# C4BPA, C4b-binding protein alpha chain, Bos taurus [Q28065]

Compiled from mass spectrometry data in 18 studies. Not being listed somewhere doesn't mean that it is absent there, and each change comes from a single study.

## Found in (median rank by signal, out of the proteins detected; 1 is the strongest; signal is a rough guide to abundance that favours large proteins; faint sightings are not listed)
- blood serum | rank 58 of 400 (1 study)
- blood plasma | rank 56 of 220 (2 studies, 55 to 57)
- milk | rank 100 of 410 (2 studies, 79 to 120)
- Brie cheese (microbial community with Bos taurus) | rank 200 of 1400 (1 study)
- cumulus cells | rank 270 of 2100 (1 study)
- milk (Bos mutus with Bos taurus) | rank 150 of 410 (1 study)
- corpus luteum | rank 310 of 1700 (1 study)
- liver | rank 400 of 720 (1 study)
- cottage cheese (microbial community with Bos taurus) | rank 470 of 700 (1 study)
- submandibular gland | rank 1400 of 3100 (1 study)
- testis | rank 2000 of 4400 (1 study)
- rumen epithelium | rank 2100 of 3000 (1 study)

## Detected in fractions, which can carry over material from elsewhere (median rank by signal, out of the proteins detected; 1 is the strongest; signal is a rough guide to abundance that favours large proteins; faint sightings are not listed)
- blood serum, filter-retained particles | rank 31 of 1100 (1 study)
- fetal bovine serum, small extracellular vesicles | rank 48 of 800 (1 study)
- uterine fluid, extracellular vesicles | rank 120 of 1600 (2 studies, 99 to 140)
- ovarian medulla, decellularized extracellular matrix | rank 460 of 2200 (1 study)
- oviduct, decellularized extracellular matrix | rank 620 of 2500 (1 study)
- heart, mitochondria | rank 900 of 3500 (1 study)

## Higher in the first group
- blood serum of dairy cows | subclinical mastitis vs healthy | 1.3-fold (n=10)

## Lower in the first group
- corpus luteum of German Fleckvieh dairy cows | estrous cycle day 8-12 vs day 5-7 | 4.9-fold (n=8)
- small extracellular vesicles isolated by ultracentrifugation from foetal bovine serum | heat inactivation after EV depletion vs no heat inactivation | 2.2-fold (n=3)
- small extracellular vesicles isolated by ultracentrifugation from foetal bovine serum | heat inactivation after EV depletion vs heat inactivation before EV depletion | 2-fold (n=3)

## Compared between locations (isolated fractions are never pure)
- Bos taurus decellularized extracellular matrix | ovarian cortex vs ovarian medulla | 1.5-fold lower (n=10)